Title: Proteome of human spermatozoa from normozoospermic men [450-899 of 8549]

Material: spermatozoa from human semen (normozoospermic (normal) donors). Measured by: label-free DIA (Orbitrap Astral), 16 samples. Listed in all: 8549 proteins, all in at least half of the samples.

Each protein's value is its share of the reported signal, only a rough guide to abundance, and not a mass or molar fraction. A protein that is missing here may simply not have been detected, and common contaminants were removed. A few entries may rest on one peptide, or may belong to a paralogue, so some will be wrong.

gene	protein_name	abundance (%)	seen_in
SUCLG1	Succinate--CoA ligase [ADP/GDP-forming] subunit alpha, mitochondrial	0.041	16/16
CDC42	Cell division control protein 42 homolog	0.041	16/16
H3-7	Histone H3-7	0.041	16/16
CRISP2	Cysteine-rich secretory protein 2	0.041	16/16
EIF5A	Eukaryotic translation initiation factor 5A-1	0.041	16/16
GHITM	Growth hormone-inducible transmembrane protein	0.041	16/16
CCDC50	Coiled-coil domain-containing protein 50	0.041	15/16
SEC22B	Vesicle-trafficking protein SEC22b	0.041	16/16
SACM1L	Phosphatidylinositol-3-phosphatase SAC1	0.041	16/16
PSMB2	Proteasome subunit beta type-2	0.041	16/16
ACTRT3	Actin-related protein T3	0.041	16/16
SOD2	Superoxide dismutase [Mn], mitochondrial	0.041	16/16
PTDSS2	Phosphatidylserine synthase 2	0.041	16/16
DARS1	Aspartate--tRNA ligase, cytoplasmic	0.041	16/16
ARHGAP8	Rho GTPase-activating protein 8	0.04	16/16
TMX4	Thioredoxin-related transmembrane protein 4	0.04	16/16
UBA1	Ubiquitin-like modifier-activating enzyme 1	0.04	16/16
PSMC2	26S proteasome regulatory subunit 7	0.04	16/16
NAGK	N-acetyl-D-glucosamine kinase	0.04	16/16
PPP2R1A	Serine/threonine-protein phosphatase 2A 65 kDa regulatory subunit A alpha isoform	0.04	16/16
CD177	CD177 antigen	0.04	16/16
ETFA	Electron transfer flavoprotein subunit alpha, mitochondrial	0.04	16/16
NANS	N-acetylneuraminate-9-phosphate synthase	0.04	16/16
SPAG6	Sperm-associated antigen 6	0.04	16/16
PATE1	Prostate and testis expressed protein 1	0.04	16/16
IZUMO3	Izumo sperm-egg fusion protein 3	0.04	16/16
RARS1	Arginine--tRNA ligase, cytoplasmic	0.04	16/16
BPIFA3	BPI fold-containing family A member 3	0.039	16/16
RAB14	Ras-related protein Rab-14	0.039	16/16
REEP5	Receptor expression-enhancing protein 5	0.039	16/16
RPS3	Small ribosomal subunit protein uS3	0.039	16/16
MDH1	Malate dehydrogenase, cytoplasmic	0.039	16/16
TMED4	Transmembrane emp24 domain-containing protein 4	0.039	16/16
HEATR5A	HEAT repeat-containing protein 5A	0.039	16/16
CSE1L	Exportin-2	0.039	16/16
UQCRH	Cytochrome b-c1 complex subunit 6, mitochondrial	0.039	16/16
PSME4	Proteasome activator complex subunit 4	0.039	16/16
DNAJC11	DnaJ homolog subfamily C member 11	0.039	16/16
IDE	Insulin-degrading enzyme	0.039	16/16
HSPA4L	Heat shock 70 kDa protein 4L	0.039	16/16
ELOB	Elongin-B	0.039	16/16
KPNB1	Importin subunit beta-1	0.039	16/16
PSMB7	Proteasome subunit beta type-7	0.039	16/16
PSMD1	26S proteasome non-ATPase regulatory subunit 1	0.039	16/16
CRYAB	Alpha-crystallin B chain	0.038	16/16
CYB5R3	NADH-cytochrome b5 reductase 3	0.038	16/16
SEPTIN4	Septin-4	0.038	16/16
ME2	NAD-dependent malic enzyme, mitochondrial	0.038	16/16
ABHD16A	Phosphatidylserine lipase ABHD16A	0.038	16/16
CORO1B	Coronin-1B	0.038	16/16
SLC2A14	Solute carrier family 2, facilitated glucose transporter member 14	0.038	16/16
DSTN	Destrin	0.038	16/16
PRXL2A	Peroxiredoxin-like 2A	0.038	16/16
SYNGR4	Synaptogyrin-4	0.038	16/16
ABTB2	Ankyrin repeat and BTB/POZ domain-containing protein 2	0.038	16/16
CUTC	Copper homeostasis protein cutC homolog	0.037	16/16
ACTL9	Actin-like protein 9	0.037	16/16
MIA3	Transport and Golgi organization protein 1 homolog	0.037	16/16
CCDC63	Coiled-coil domain-containing protein 63	0.037	16/16
LIPG	Endothelial lipase	0.037	16/16
CSNK2B	Casein kinase II subunit beta	0.037	16/16
TRIM42	Tripartite motif-containing protein 42	0.037	16/16
MPST	3-mercaptopyruvate sulfurtransferase	0.037	16/16
MAL2	Protein MAL2	0.037	16/16
UQCRFS1	Cytochrome b-c1 complex subunit Rieske, mitochondrial	0.037	16/16
TXNL1	Thioredoxin-like protein 1	0.037	16/16
SAR1A	Small COPII coat GTPase SAR1A	0.037	16/16
NDUFS1	NADH-ubiquinone oxidoreductase 75 kDa subunit, mitochondrial	0.037	16/16
GARS1	Glycine--tRNA ligase	0.037	16/16
PSMC1	26S proteasome regulatory subunit 4	0.037	16/16
PGP	Glycerol-3-phosphate phosphatase	0.037	16/16
SLC39A3	Zinc transporter ZIP3	0.037	16/16
RAB7A	Ras-related protein Rab-7a	0.037	16/16
PSMC3	26S proteasome regulatory subunit 6A	0.037	16/16
COPA	Coatomer subunit alpha	0.036	16/16
GLRX3	Glutaredoxin-3	0.036	16/16
PSMC4	26S proteasome regulatory subunit 6B	0.036	16/16
ART3	Ecto-ADP-ribosyltransferase 3	0.036	16/16
VKORC1L1	Vitamin K epoxide reductase complex subunit 1-like protein 1	0.036	16/16
DPCD	Protein DPCD	0.036	16/16
OLFM4	Olfactomedin-4	0.036	16/16
RPS3A	Small ribosomal subunit protein eS1	0.036	16/16
ACTR1A	Alpha-centractin	0.036	16/16
PDIA4	Protein disulfide-isomerase A4	0.036	16/16
CUL3	Cullin-3	0.036	16/16
PPIB	Peptidyl-prolyl cis-trans isomerase B	0.036	16/16
RPS5	Small ribosomal subunit protein uS7	0.036	16/16
VAPA	Vesicle-associated membrane protein-associated protein A	0.036	16/16
PSMD7	26S proteasome non-ATPase regulatory subunit 7	0.036	16/16
HAGH	Hydroxyacylglutathione hydrolase, mitochondrial	0.036	16/16
ACTN1	Alpha-actinin-1	0.035	16/16
BLVRB	Flavin reductase (NADPH)	0.035	16/16
YWHAG	14-3-3 protein gamma	0.035	16/16
FHL1	Four and a half LIM domains protein 1	0.035	16/16
OPLAH	5-oxoprolinase	0.035	16/16
WFDC8	WAP four-disulfide core domain protein 8	0.035	16/16
DIABLO	Diablo IAP-binding mitochondrial protein	0.035	16/16
GLB1L	Beta-galactosidase-1-like protein	0.035	16/16
ACADVL	Very long-chain specific acyl-CoA dehydrogenase, mitochondrial	0.035	16/16
SLC25A11	Mitochondrial 2-oxoglutarate/malate carrier protein	0.035	16/16
KPNA2	Importin subunit alpha-1	0.035	16/16
IARS1	Isoleucine--tRNA ligase, cytoplasmic	0.035	16/16
ECI2	Enoyl-CoA delta isomerase 2	0.035	16/16
TBL2	Transducin beta-like protein 2	0.035	16/16
TECR	Very-long-chain enoyl-CoA reductase	0.035	16/16
PRSS54	Inactive serine protease 54	0.035	16/16
ANXA2	Annexin A2	0.035	16/16
LYPLA1	Acyl-protein thioesterase 1	0.035	16/16
RPSA	Small ribosomal subunit protein uS2	0.035	16/16
HSPA9	Stress-70 protein, mitochondrial	0.034	16/16
AAAS	Aladin	0.034	16/16
IZUMO2	Izumo sperm-egg fusion protein 2	0.034	16/16
PSMD6	26S proteasome non-ATPase regulatory subunit 6	0.034	16/16
PRMT5	Protein arginine N-methyltransferase 5	0.034	16/16
RAC1	Ras-related C3 botulinum toxin substrate 1	0.034	16/16
CPVL	Probable serine carboxypeptidase CPVL	0.034	16/16
RPLP2	Large ribosomal subunit protein P2	0.034	16/16
TUBB	Tubulin beta chain	0.034	16/16
ODAD2	Outer dynein arm-docking complex subunit 2	0.034	16/16
PCYT2	Ethanolamine-phosphate cytidylyltransferase	0.033	16/16
AK8	Adenylate kinase 8	0.033	16/16
RPL6	Large ribosomal subunit protein eL6	0.033	16/16
DYNLT2	Dynein light chain Tctex-type protein 2	0.033	16/16
DNAJA4	DnaJ homolog subfamily A member 4	0.033	16/16
IDH3B	Isocitrate dehydrogenase [NAD] subunit beta, mitochondrial	0.033	16/16
ARL8B	ADP-ribosylation factor-like protein 8B	0.033	16/16
TSSK6	Testis-specific serine/threonine-protein kinase 6	0.033	16/16
VAT1	Synaptic vesicle membrane protein VAT-1 homolog	0.033	16/16
BAG6	Large proline-rich protein BAG6	0.033	16/16
MARS1	Methionine--tRNA ligase, cytoplasmic	0.033	16/16
USP5	Ubiquitin carboxyl-terminal hydrolase 5	0.033	16/16
SMPD4	Sphingomyelin phosphodiesterase 4	0.033	16/16
NARS1	Asparagine--tRNA ligase, cytoplasmic	0.033	16/16
PSMD5	26S proteasome non-ATPase regulatory subunit 5	0.033	16/16
NUP205	Nuclear pore complex protein Nup205	0.033	16/16
USO1	General vesicular transport factor p115	0.033	16/16
CNIH4	Protein cornichon homolog 4	0.032	16/16
NUP54	Nucleoporin p54	0.032	16/16
BAG5	BAG family molecular chaperone regulator 5	0.032	16/16
NUP210	Nuclear pore membrane glycoprotein 210	0.032	16/16
USP14	Ubiquitin carboxyl-terminal hydrolase 14	0.032	16/16
GOT1	Aspartate aminotransferase, cytoplasmic	0.032	16/16
PCYOX1	Prenylcysteine oxidase 1	0.032	16/16
RACK1	Small ribosomal subunit protein RACK1	0.032	16/16
CLXN	Calaxin	0.032	16/16
TMCO2	Transmembrane and coiled-coil domain-containing protein 2	0.032	16/16
AGRN	Agrin	0.032	16/16
GFPT2	Glutamine--fructose-6-phosphate aminotransferase [isomerizing] 2	0.032	16/16
SLC25A1	Tricarboxylate transport protein, mitochondrial	0.032	16/16
MAD2L1	Mitotic spindle assembly checkpoint protein MAD2A	0.032	16/16
ASAH1	Acid ceramidase	0.032	16/16
BANF2	Barrier-to-autointegration factor-like protein	0.032	16/16
TSKS	Testis-specific serine kinase substrate	0.032	16/16
PEX11B	Peroxisomal membrane protein 11B	0.032	16/16
XPNPEP1	Xaa-Pro aminopeptidase 1	0.032	16/16
CTSF	Cathepsin F	0.031	16/16
SLCO6A1	Solute carrier organic anion transporter family member 6A1	0.031	16/16
PSMB5	Proteasome subunit beta type-5	0.031	16/16
DNAJB13	DnaJ homolog subfamily B member 13	0.031	16/16
G6PD	Glucose-6-phosphate 1-dehydrogenase	0.031	16/16
SFN	14-3-3 protein sigma	0.031	16/16
UMOD	Uromodulin	0.031	16/16
AZGP1	Zinc-alpha-2-glycoprotein	0.031	16/16
RAB5A	Ras-related protein Rab-5A	0.031	16/16
ISOC2	Isochorismatase domain-containing protein 2	0.031	16/16
EIF6	Eukaryotic translation initiation factor 6	0.031	16/16
MYL6	Myosin light polypeptide 6	0.031	16/16
SPATA6	Spermatogenesis-associated protein 6	0.031	16/16
CLTCL1	Clathrin heavy chain 2	0.03	16/16
DNAI2	Dynein axonemal intermediate chain 2	0.03	16/16
GRHPR	Glyoxylate reductase/hydroxypyruvate reductase	0.03	16/16
MYADM	Myeloid-associated differentiation marker	0.03	16/16
SPATA32	Spermatogenesis-associated protein 32	0.03	16/16
MLF1	Myeloid leukemia factor 1	0.03	16/16
GNB2	Guanine nucleotide-binding protein G(I)/G(S)/G(T) subunit beta-2	0.03	16/16
PYGB	Glycogen phosphorylase, brain form	0.03	16/16
LIPI	Lipase member I	0.03	16/16
ANXA1	Annexin A1	0.03	16/16
PAFAH1B3	Platelet-activating factor acetylhydrolase IB subunit alpha1	0.03	16/16
TRAF3	TNF receptor-associated factor 3	0.03	16/16
MYG1	MYG1 exonuclease	0.03	16/16
SPMIP5	Sperm-associated microtubule inner protein 5	0.03	16/16
FKBP4	Peptidyl-prolyl cis-trans isomerase FKBP4	0.03	16/16
HPRT1	Hypoxanthine-guanine phosphoribosyltransferase	0.03	16/16
ESD	S-formylglutathione hydrolase	0.03	16/16
RNPEP	Aminopeptidase B	0.03	16/16
NRDC	Nardilysin	0.03	16/16
DEFB105A	Beta-defensin 105	0.03	16/16
S100A9	Protein S100-A9	0.03	16/16
CYLC2	Cylicin-2	0.03	16/16
COX7C	Cytochrome c oxidase subunit 7C, mitochondrial	0.029	16/16
ERGIC1	Endoplasmic reticulum-Golgi intermediate compartment protein 1	0.029	16/16
DNAI1	Dynein axonemal intermediate chain 1	0.029	16/16
PSMC5	26S proteasome regulatory subunit 8	0.029	16/16
PSMA6	Proteasome subunit alpha type-6	0.029	16/16
MLEC	Malectin	0.029	16/16
SPATA19	Spermatogenesis-associated protein 19, mitochondrial	0.029	16/16
PPP6C	Serine/threonine-protein phosphatase 6 catalytic subunit	0.029	16/16
HINT2	Adenosine 5'-monophosphoramidase HINT2	0.029	16/16
PTGES3	Prostaglandin E synthase 3	0.029	16/16
VIM	Vimentin	0.029	16/16
PSMD12	26S proteasome non-ATPase regulatory subunit 12	0.029	16/16
G6PC3	Glucose-6-phosphatase 3	0.029	16/16
NUCB2	Nucleobindin-2	0.029	16/16
IDH1	Isocitrate dehydrogenase [NADP] cytoplasmic	0.029	16/16
ODAD4	Outer dynein arm-docking complex subunit 4	0.029	16/16
CBR1	Carbonyl reductase [NADPH] 1	0.029	16/16
DCDC2C	Doublecortin domain-containing protein 2C	0.029	16/16
ERG28	Ergosterol biosynthetic protein 28 homolog	0.029	16/16
NDUFA10	NADH dehydrogenase [ubiquinone] 1 alpha subcomplex subunit 10, mitochondrial	0.029	16/16
ACAD9	Complex I assembly factor ACAD9, mitochondrial	0.029	16/16
POR	NADPH--cytochrome P450 reductase	0.029	16/16
EPRS1	Bifunctional glutamate/proline--tRNA ligase	0.029	16/16
EDDM3B	Epididymal secretory protein E3-beta	0.029	16/16
SPATA31H1	Spermatogenesis-associated protein 31H1	0.029	16/16
SEPTIN10	Septin-10	0.029	16/16
PITRM1	Presequence protease, mitochondrial	0.028	16/16
PRM2	Protamine-2	0.028	16/16
WDR77	Methylosome protein WDR77	0.028	16/16
LPL	Lipoprotein lipase	0.028	16/16
FAM209A	Protein FAM209A	0.028	16/16
ATP1A3	Sodium/potassium-transporting ATPase subunit alpha-3	0.028	16/16
EFCAB6	EF-hand calcium-binding domain-containing protein 6	0.028	16/16
RCN2	Reticulocalbin-2	0.028	16/16
PSME1	Proteasome activator complex subunit 1	0.028	16/16
MT-ATP6	ATP synthase F(0) complex subunit a	0.028	16/16
MOGS	Mannosyl-oligosaccharide glucosidase	0.028	16/16
PGAM5	Serine/threonine-protein phosphatase PGAM5, mitochondrial	0.028	16/16
VPS35	Vacuolar protein sorting-associated protein 35	0.028	16/16
NAPA	Alpha-soluble NSF attachment protein	0.028	16/16
KARS1	Lysine--tRNA ligase	0.028	16/16
IDH2	Isocitrate dehydrogenase [NADP], mitochondrial	0.028	16/16
GET3	ATPase GET3	0.028	16/16
SPATC1	Speriolin	0.028	16/16
DCTN1	Dynactin subunit 1	0.028	16/16
SEPTIN12	Septin-12	0.028	16/16
UBA6	Ubiquitin-like modifier-activating enzyme 6	0.028	16/16
GNA13	Guanine nucleotide-binding protein subunit alpha-13	0.028	16/16
SLC26A8	Testis anion transporter 1	0.028	16/16
SPINT3	Kunitz-type protease inhibitor 3	0.028	16/16
SULT2B1	Sulfotransferase 2B1	0.028	16/16
PA2G4	Proliferation-associated protein 2G4	0.027	16/16
AARS1	Alanine--tRNA ligase, cytoplasmic	0.027	16/16
APOO	MICOS complex subunit MIC26	0.027	16/16
ATP2A2	Sarcoplasmic/endoplasmic reticulum calcium ATPase 2	0.027	16/16
CFAP57	Cilia- and flagella-associated protein 57	0.027	16/16
PDCD6IP	Programmed cell death 6-interacting protein	0.027	16/16
VAV2	Guanine nucleotide exchange factor VAV2	0.027	16/16
MPC1L	Mitochondrial pyruvate carrier 1-like protein	0.027	16/16
RPS4X	Small ribosomal subunit protein eS4, X isoform	0.027	16/16
ZPBP2	Zona pellucida-binding protein 2	0.027	16/16
MPC2	Mitochondrial pyruvate carrier 2	0.027	16/16
CAPZA1	F-actin-capping protein subunit alpha-1	0.027	16/16
SH3GLB1	Endophilin-B1	0.027	16/16
MTX1	Metaxin-1	0.027	16/16
PFN3	Profilin-3	0.027	16/16
PPP4R1	Serine/threonine-protein phosphatase 4 regulatory subunit 1	0.027	16/16
ALDH1A3	Retinaldehyde dehydrogenase 3	0.027	16/16
NUP98	Nuclear pore complex protein Nup98-Nup96	0.027	16/16
PGAM1	Phosphoglycerate mutase 1	0.027	16/16
SEPTIN11	Septin-11	0.027	16/16
DNAH12	Dynein axonemal heavy chain 12	0.026	16/16
ACAA2	3-ketoacyl-CoA thiolase, mitochondrial	0.026	16/16
RAB11B	Ras-related protein Rab-11B	0.026	16/16
AIFM1	Apoptosis-inducing factor 1, mitochondrial	0.026	16/16
RPL22	Large ribosomal subunit protein eL22	0.026	16/16
GMPPB	Mannose-1-phosphate guanylyltransferase catalytic subunit beta	0.026	16/16
DNAH6	Dynein axonemal heavy chain 6	0.026	16/16
MYL12B/MYL12A	Myosin regulatory light chain 12B	0.026	16/16
FAF2	FAS-associated factor 2	0.026	16/16
UBXN6	UBX domain-containing protein 6	0.026	16/16
H2AX	Histone H2AX	0.026	16/16
DDB1	DNA damage-binding protein 1	0.026	16/16
EEF1B2	Elongation factor 1-beta	0.026	16/16
PTPMT1	Phosphatidylglycerophosphatase and protein-tyrosine phosphatase 1	0.026	16/16
NUP35	Nucleoporin NUP35	0.026	16/16
TEKTIP1	Tektin bundle-interacting protein 1	0.026	16/16
ENKUR	Enkurin	0.026	16/16
PSMB6	Proteasome subunit beta type-6	0.026	16/16
ACTG1	Actin, cytoplasmic 2	0.025	16/16
RAB6B	Ras-related protein Rab-6B	0.025	16/16
HDDC2	5'-deoxynucleotidase HDDC2	0.025	16/16
CDRT15	CMT1A duplicated region transcript 15 protein	0.025	16/16
SND1	Staphylococcal nuclease domain-containing protein 1	0.025	16/16
RPS15A	Small ribosomal subunit protein uS8	0.025	16/16
FARSB	Phenylalanine--tRNA ligase beta subunit	0.025	16/16
AP2B1	AP-2 complex subunit beta	0.025	16/16
MYCBP	c-Myc-binding protein	0.025	16/16
ERLIN1	Erlin-1	0.025	16/16
CLTA	Clathrin light chain A	0.025	16/16
LRRCC1	Leucine-rich repeat and coiled-coil domain-containing protein 1	0.025	16/16
PSMA8	Proteasome subunit alpha-type 8	0.025	16/16
ACOT13	Acyl-coenzyme A thioesterase 13	0.025	16/16
RDX	Radixin	0.025	16/16
DNAH10	Dynein axonemal heavy chain 10	0.025	16/16
RPS13	Small ribosomal subunit protein uS15	0.025	16/16
TPT1	Translationally-controlled tumor protein	0.025	16/16
SCAMP4	Secretory carrier-associated membrane protein 4	0.025	16/16
RPS6	Small ribosomal subunit protein eS6	0.025	16/16
DNAL4	Dynein axonemal light chain 4	0.025	16/16
TSFM	Elongation factor Ts, mitochondrial	0.025	16/16
MFGE8	Lactadherin	0.025	16/16
COPS4	COP9 signalosome complex subunit 4	0.025	16/16
KPNA3	Importin subunit alpha-4	0.024	16/16
CAPZA2	F-actin-capping protein subunit alpha-2	0.024	16/16
CTSD	Cathepsin D	0.024	16/16
NFS1	Cysteine desulfurase	0.024	16/16
WARS1	Tryptophan--tRNA ligase, cytoplasmic	0.024	16/16
ADAM32	Disintegrin and metalloproteinase domain-containing protein 32	0.024	16/16
CIMIP2C	Ciliary microtubule inner protein 2C	0.024	16/16
EIF3E	Eukaryotic translation initiation factor 3 subunit E	0.024	16/16
GPX1	Glutathione peroxidase 1	0.024	16/16
TMEM33	Transmembrane protein 33	0.024	16/16
SEC61A2	Protein transport protein Sec61 subunit alpha isoform 2	0.024	16/16
SEPTIN7	Septin-7	0.024	16/16
NDUFB4	NADH dehydrogenase [ubiquinone] 1 beta subcomplex subunit 4	0.024	16/16
UCHL3	Ubiquitin carboxyl-terminal hydrolase isozyme L3	0.024	16/16
UBR4	E3 ubiquitin-protein ligase UBR4	0.024	16/16
NGLY1	Peptide-N(4)-(N-acetyl-beta-glucosaminyl)asparagine amidase	0.024	16/16
CT83	Kita-kyushu lung cancer antigen 1	0.024	16/16
GFUS	GDP-L-fucose synthase	0.024	16/16
CST3	Cystatin-C	0.024	16/16
ATP6V1A	V-type proton ATPase catalytic subunit A	0.024	16/16
LZTFL1	Leucine zipper transcription factor-like protein 1	0.024	16/16
TKFC	Triokinase/FMN cyclase	0.024	16/16
STIP1	Stress-induced-phosphoprotein 1	0.024	16/16
LDHB	L-lactate dehydrogenase B chain	0.024	16/16
FAHD2A	Oxaloacetate tautomerase FAHD2A, mitochondrial	0.024	16/16
CLMN	Calmin	0.024	16/16
IQGAP1	Ras GTPase-activating-like protein IQGAP1	0.024	16/16
HDAC6	Protein deacetylase HDAC6	0.024	16/16
DNAJB1	DnaJ homolog subfamily B member 1	0.024	16/16
TRIML1	Probable E3 ubiquitin-protein ligase TRIML1	0.024	16/16
DCTN2	Dynactin subunit 2	0.024	16/16
UCHL1	Ubiquitin carboxyl-terminal hydrolase isozyme L1	0.024	16/16
PCBP1	Poly(rC)-binding protein 1	0.023	16/16
MROH2B	Maestro heat-like repeat-containing protein family member 2B	0.023	16/16
TOMM40	Mitochondrial import receptor subunit TOM40 homolog	0.023	16/16
TKTL1	Transketolase-like protein 1	0.023	16/16
NDUFA9	NADH dehydrogenase [ubiquinone] 1 alpha subcomplex subunit 9, mitochondrial	0.023	16/16
PMFBP1	Polyamine-modulated factor 1-binding protein 1	0.023	16/16
FLNB	Filamin-B	0.023	16/16
CBY2	Protein chibby homolog 2	0.023	16/16
MYH11	Myosin-11	0.023	16/16
ADGB	Androglobin	0.023	16/16
NDUFB3	NADH dehydrogenase [ubiquinone] 1 beta subcomplex subunit 3	0.023	16/16
AFG3L2	Mitochondrial inner membrane m-AAA protease component AFG3L2	0.023	16/16
MAOA	Amine oxidase [flavin-containing] A	0.023	16/16
LARS1	Leucine--tRNA ligase, cytoplasmic	0.023	16/16
ATP5ME	ATP synthase F(0) complex subunit e, mitochondrial	0.023	16/16
GSTO1	Glutathione S-transferase omega-1	0.023	16/16
SPAG4	Sperm-associated antigen 4 protein	0.023	16/16
TTLL12	Tubulin--tyrosine ligase-like protein 12	0.023	16/16
TIMP1	Metalloproteinase inhibitor 1	0.023	16/16
AIMP2	Aminoacyl tRNA synthase complex-interacting multifunctional protein 2	0.023	16/16
TMEM239	Transmembrane protein 239	0.023	16/16
EIF3C	Eukaryotic translation initiation factor 3 subunit C	0.023	16/16
SYNGR2	Synaptogyrin-2	0.023	16/16
YARS1	Tyrosine--tRNA ligase, cytoplasmic	0.023	16/16
NCSTN	Nicastrin	0.023	16/16
ACSL3	Fatty acid CoA ligase Acsl3	0.023	16/16
TUBA4A	Tubulin alpha-4A chain	0.023	16/16
TM9SF2	Transmembrane 9 superfamily member 2	0.023	16/16
CCDC81	Coiled-coil domain-containing protein 81	0.023	16/16
EFHB	EF-hand domain-containing family member B	0.023	16/16
DNAJB11	DnaJ homolog subfamily B member 11	0.023	16/16
PPP3CB	Serine/threonine-protein phosphatase 2B catalytic subunit beta isoform	0.023	16/16
BOD1L2	Biorientation of chromosomes in cell division protein 1-like 2	0.023	16/16
KLK2	Kallikrein-2	0.023	16/16
PTPA	Serine/threonine-protein phosphatase 2A activator	0.023	16/16
BSG	Basigin	0.023	16/16
ARMT1	Damage-control phosphatase ARMT1	0.022	16/16
RAB2B	Ras-related protein Rab-2B	0.022	16/16
SEC63	Translocation protein SEC63 homolog	0.022	16/16
ATAD1	Outer mitochondrial transmembrane helix translocase	0.022	16/16
SAMM50	Sorting and assembly machinery component 50 homolog	0.022	16/16
UQCRB	Cytochrome b-c1 complex subunit 7	0.022	16/16
PLA2G6	85/88 kDa calcium-independent phospholipase A2	0.022	16/16
NDUFA13	NADH dehydrogenase [ubiquinone] 1 alpha subcomplex subunit 13	0.022	16/16
DHRS7	Dehydrogenase/reductase SDR family member 7	0.022	16/16
RPS18	Small ribosomal subunit protein uS13	0.022	16/16
COPB1	Coatomer subunit beta	0.022	16/16
GEMIN4	Gem-associated protein 4	0.022	16/16
ETF1	Eukaryotic peptide chain release factor subunit 1	0.022	16/16
RAB28	Ras-related protein Rab-28	0.022	16/16
SPRYD7	SPRY domain-containing protein 7	0.022	16/16
EPHX2	Bifunctional epoxide hydrolase 2	0.022	16/16
RPL4	Large ribosomal subunit protein uL4	0.022	16/16
NIT1	Deaminated glutathione amidase	0.022	16/16
WDR1	WD repeat-containing protein 1	0.022	16/16
RPL12	Large ribosomal subunit protein uL11	0.022	16/16
PSMD8	26S proteasome non-ATPase regulatory subunit 8	0.022	16/16
CFAP70	Cilia- and flagella-associated protein 70	0.022	16/16
SPMIP9	Protein SPMIP9	0.022	16/16
SPACA7	Sperm acrosome-associated protein 7	0.022	16/16
AK9	Adenylate kinase 9	0.022	16/16
CMTM1	CKLF-like MARVEL transmembrane domain-containing protein 1	0.021	16/16
APOD	Apolipoprotein D	0.021	16/16
PSMC6	26S proteasome regulatory subunit 10B	0.021	16/16
GPC1	Glypican-1	0.021	16/16
HVCN1	Voltage-gated hydrogen channel 1	0.021	16/16
FKBP5	Peptidyl-prolyl cis-trans isomerase FKBP5	0.021	16/16
CFAP45	Cilia- and flagella-associated protein 45	0.021	16/16
STK39	STE20/SPS1-related proline-alanine-rich protein kinase	0.021	16/16
RPS12	Small ribosomal subunit protein eS12	0.021	16/16
QARS1	Glutamine--tRNA ligase	0.021	16/16
UBE2D2	Ubiquitin-conjugating enzyme E2 D2	0.021	16/16
PPA2	Inorganic pyrophosphatase 2, mitochondrial	0.021	16/16
GATD3	Glutamine amidotransferase-like class 1 domain-containing protein 3, mitochondrial	0.021	16/16
GCN1	Stalled ribosome sensor GCN1	0.021	16/16
RPL18	Large ribosomal subunit protein eL18	0.021	16/16
KLHL10	Kelch-like protein 10	0.021	16/16
GARIN6	Golgi-associated RAB2 interactor protein 6	0.021	16/16
S100A11	Protein S100-A11	0.021	16/16
GDI2	Rab GDP dissociation inhibitor beta	0.021	16/16
PATE3	Prostate and testis expressed protein 3	0.021	16/16
H1-4	Histone H1.4	0.021	16/16
DPP7	Dipeptidyl peptidase 2	0.021	16/16
DEFB106A	Beta-defensin 106	0.021	16/16
CFAP410	Cilia- and flagella-associated protein 410	0.021	16/16
MPI	Mannose-6-phosphate isomerase	0.021	16/16
NDUFB11	NADH dehydrogenase [ubiquinone] 1 beta subcomplex subunit 11, mitochondrial	0.021	16/16
SERPINA5	Plasma serine protease inhibitor	0.021	16/16
CFAP161	Cilia- and flagella-associated protein 161	0.021	16/16
RPL7	Large ribosomal subunit protein uL30	0.021	16/16
HMOX2	Heme oxygenase 2	0.021	16/16
SLC25A13	Electrogenic aspartate/glutamate antiporter SLC25A13, mitochondrial	0.021	16/16
UQCR10	Cytochrome b-c1 complex subunit 9	0.021	16/16
FAM24A	Protein FAM24A	0.021	16/16
SPMIP4	Sperm-associated microtubule inner protein 4	0.021	16/16
ZMYND12	Zinc finger MYND domain-containing protein 12	0.021	16/16
STOML2	Stomatin-like protein 2, mitochondrial	0.021	16/16
DNAJA2	DnaJ homolog subfamily A member 2	0.021	16/16
ATP1A1	Sodium/potassium-transporting ATPase subunit alpha-1	0.02	16/16
SPINK2	Serine protease inhibitor Kazal-type 2	0.02	16/16
FARSA	Phenylalanine--tRNA ligase alpha subunit	0.02	16/16
ACAD8	Isobutyryl-CoA dehydrogenase, mitochondrial	0.02	16/16
PPP2CA	Serine/threonine-protein phosphatase 2A catalytic subunit alpha isoform	0.02	16/16
NDUFS2	NADH dehydrogenase [ubiquinone] iron-sulfur protein 2, mitochondrial	0.02	16/16
FAM162A	Protein FAM162A	0.02	16/16
H1-6	Histone H1t	0.02	16/16
TMCO5A	Transmembrane and coiled-coil domain-containing protein 5A	0.02	16/16
TRIM36	E3 ubiquitin-protein ligase TRIM36	0.02	16/16
NDUFC2	NADH dehydrogenase [ubiquinone] 1 subunit C2	0.02	16/16
ATP5MK	ATP synthase F(0) complex subunit k, mitochondrial	0.02	16/16
CPNE8	Copine-8	0.02	16/16
ARL3	ADP-ribosylation factor-like protein 3	0.02	16/16
GLIPR1L1	GLIPR1-like protein 1	0.02	16/16
NUP188	Nucleoporin NUP188	0.02	16/16
FLOT1	Flotillin-1	0.02	16/16